## Forkhead box protein G1 (FOXG1) in Homo sapiens

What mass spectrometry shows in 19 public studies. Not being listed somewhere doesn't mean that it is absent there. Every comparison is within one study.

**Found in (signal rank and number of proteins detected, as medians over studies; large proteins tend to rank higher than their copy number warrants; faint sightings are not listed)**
- cortical plate [rank 1100 of 2600 (1 study)]
- ventricular zone [rank 1400 of 2600 (1 study)]
- neural progenitor cells [rank 2100 of 5700 (1 study)]
- telencephalic organoids [rank 2400 of 5900 (1 study)]
- double-positive cells [rank 2500 of 5800 (1 study)]
- frontal lobe [rank 1800 of 3000 (1 study)]
- neurons [rank 2700 of 5800 (1 study)]
- cortical organoids [rank 3200 of 6100 (1 study)]
- SEM cells [rank 3900 of 8100 (1 study)]
- MDA-MB-231 cells [rank 4500 of 7700 (1 study)]
- D283 Med cells [rank 5100 of 9600 (1 study)]
- lung [rank 5400 of 8800 (1 study)]
- Mast97 cells [rank 5600 of 8700 (1 study)]
- KCNR cells [rank 5800 of 8700 (1 study)]
- SH-SY5Y cells [rank 5900 of 8700 (1 study)]
- MAST109 cells [rank 6000 of 8700 (1 study)]

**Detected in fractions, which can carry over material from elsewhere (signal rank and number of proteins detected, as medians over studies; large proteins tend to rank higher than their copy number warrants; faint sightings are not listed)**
- fetal cortex cerebroids, soluble ECM fraction [rank 360 of 2800 (1 study)]

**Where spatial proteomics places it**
- nucleus [NCI-H2009 cells, HEK293 cells]
- nucleosol [NCI-H322 cells]

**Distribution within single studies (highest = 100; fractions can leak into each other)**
- fractions of neural stem cells: nucleus 100, whole 43, cytosol 30

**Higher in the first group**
- 10-week cortical organoids differentiated from human induced pluripotent stem cells vs human induced pluripotent stem cells (UCLiOO017-A-1 line) | cortical organoids (IDMA medium) vs undifferentiated iPSCs | quantified only in IDMA organoid (n=3)
- embryoid bodies differentiated from human H9 embryonic stem cells vs human H9 embryonic stem cells | embryoid body differentiation vs undifferentiated stem cells | 2.1× (n=3)
- human JMSU1 bladder cancer cells | erdafitinib-resistant vs parental | 1.7× (n=3)
- human NCI-H510 small cell lung cancer cells with doxycycline-inducible ONECUT2 | ONECUT2 induction with doxycycline vs uninduced | quantified only in ONECUT2 induced (n=4)
- hSYN1::dTomato-positive cells FACS-sorted from telencephalic organoids grown from human H9 dual reporter stem cells | day 120 vs day 40 in hSYN1::dTomato+ neurons | 2.1× (n=3)

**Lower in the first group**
- human MDA-MB-231 breast cancer cells | palbociclib (7 days) vs DMSO, serum-free medium for the last 24 h | 1.3× (n=3)
- human RPE1 cells arrested in G1 with palbociclib | palbociclib 6 days vs 2 days | 2.1× (n=3)
- human RPE1 cells arrested in G1 with palbociclib | palbociclib alone (enlarged) vs palbociclib plus Torin1 for 6 days | 2.6× (n=3)
- human RPE1 cells arrested in G1 with palbociclib | enlarged cells vs contact-inhibited cells, both in palbociclib for 6 days | 1.9× (n=3)

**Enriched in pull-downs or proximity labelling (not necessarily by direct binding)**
- streptavidin pull-downs from human 293T cells expressing TurboID | TurboID-FOXG1 pull-down vs TurboID alone | quantified only in FOXG1 bait (n=3)

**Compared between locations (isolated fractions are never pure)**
- human neural stem cells | nucleus vs whole cell input | 2.3× higher (n=4)
- human neural stem cells | nucleus vs cytosol | 3.2× higher (n=4)
- Homo sapiens | hSYN1::dTomato+ neurons vs SOX2::EGFP+ progenitors at day 40 | 1.5× lower (n=3)
- Homo sapiens | hSYN1::dTomato+ neurons vs SOX2::EGFP+ progenitors at day 90 | 1.5× higher (n=3)
- Homo sapiens | hSYN1::dTomato+ neurons vs SOX2::EGFP+ progenitors at day 120 | 1.3× higher (n=3)